Title: Caenorhabditis elegans gtf-2h4 (General transcription factor IIH subunit 4)

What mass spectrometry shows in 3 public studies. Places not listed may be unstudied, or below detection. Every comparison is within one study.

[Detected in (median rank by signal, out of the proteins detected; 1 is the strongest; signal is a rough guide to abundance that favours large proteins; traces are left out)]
- whole animal [no. 3100 of 5500 (2 studies, 2900 to 3200)]
- whole organism [no. 3100 of 5300 (1 study)]

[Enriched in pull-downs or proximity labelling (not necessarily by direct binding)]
- UFD-3 TurboID pull-down vs no TurboID control [streptavidin pull-downs from Caenorhabditis elegans worms]: 4.2x (n=3)